## Sipa1l3 – Signal-induced proliferation-associated 1 like 3 in Rattus norvegicus

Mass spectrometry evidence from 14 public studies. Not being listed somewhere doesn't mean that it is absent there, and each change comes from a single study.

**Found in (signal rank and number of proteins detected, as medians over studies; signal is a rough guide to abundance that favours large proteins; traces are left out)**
* hippocampus | no. 2100 of 4800 (5 studies, 1700 to 2400)
* prostate | no. 2200 of 3900 (1 study)
* INS-1E cells | no. 3900 of 10000 (1 study)
* kidney tubules | no. 3600 of 5900 (1 study)
* cerebellum molecular layer | no. 3400 of 5100 (1 study)
* spinal cord | no. 4600 of 7100 (1 study)
* frontal cortex | no. 4600 of 6700 (1 study)

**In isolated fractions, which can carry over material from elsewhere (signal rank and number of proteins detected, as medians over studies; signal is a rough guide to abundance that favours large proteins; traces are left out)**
* INS-1E cells, nucleus | no. 700 of 9300 (1 study)

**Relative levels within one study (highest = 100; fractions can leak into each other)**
* fractions of INS-1E cells: nucleus 100, whole 7, membranes 3, cytoplasm 1

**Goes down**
* NHE6 knockout vs wild type [hippocampus of 8.5-month-old male rats]: 1.5-fold (n=7)
* thapsigargin 200 nM (16 h) vs untreated [rat INS-1E insulinoma cells]: 1.4-fold (n=2)
* thapsigargin 200 nM (24 h) vs untreated [rat INS-1E insulinoma cells]: 1.6-fold (n=2)

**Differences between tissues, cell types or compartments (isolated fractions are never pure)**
* cytoplasm vs total lysate [Rattus norvegicus INS-1E cells]: 7.5-fold lower (n=3)
* membrane fraction vs total lysate [Rattus norvegicus INS-1E cells]: 2.9-fold lower (n=3)
* nucleus vs total lysate [Rattus norvegicus INS-1E cells]: 14-fold higher (n=3)

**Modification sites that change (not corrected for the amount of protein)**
* S1129 phosphorylation (F1LYG2): myocardial hypertrophy and fibrosis model vs control [rat cardiac cells in an in vitro model of myocardial hypertrophy and fibrosis]: 2.5-fold lower (n=3)
* S1358 phosphorylation (F1LYG2): thapsigargin vs untreated [differentiated rat L6 myotubes]: 1.5-fold lower (n=4)
* S1541 phosphorylation (F1LYG2): aripiprazole vs untreated [differentiated rat L6 myotubes]: 1.6-fold higher (n=4)
* S1614 and/or S1617 phosphorylation (F1LYG2): aripiprazole vs untreated [differentiated rat L6 myotubes]: 2.2-fold higher (n=4)
* T1698 phosphorylation (F1LYG2): aripiprazole vs untreated [differentiated rat L6 myotubes]: quantified only in aripiprazole (n=4)